== SORD, Sorbitol dehydrogenase, Oryctolagus cuniculus ==

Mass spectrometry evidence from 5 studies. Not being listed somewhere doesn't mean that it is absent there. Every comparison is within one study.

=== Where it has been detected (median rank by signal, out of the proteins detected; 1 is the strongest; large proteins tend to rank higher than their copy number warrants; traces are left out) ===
- liver [rank 21 of 800 (3 studies, 21 to 140)]
- liver (Oryctolagus cuniculus with Rabbit haemorrhagic disease virus) [rank 83 of 1200 (1 study)]
- seminal plasma [rank 170 of 460 (1 study)]
- heart left ventricle [rank 2800 of 4300 (1 study)]